## Nat8f1 N-acetyltransferase 8F1 in Rattus norvegicus

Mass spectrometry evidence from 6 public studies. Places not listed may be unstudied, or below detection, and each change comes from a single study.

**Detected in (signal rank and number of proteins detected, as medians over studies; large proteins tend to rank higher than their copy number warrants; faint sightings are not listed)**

* kidney tubules | rank 560 of 5900 (1 study)
* glomerulus | rank 820 of 6200 (1 study)
* kidney | rank 1300 of 7300 (3 studies, 1100 to 3000)
* hippocampus | rank 5300 of 8900 (2 studies, 4600 to 6000)

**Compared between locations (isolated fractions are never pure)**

* Rattus norvegicus | tubules vs glomeruli, after ex vivo perifusion | 2.3x higher (n=3)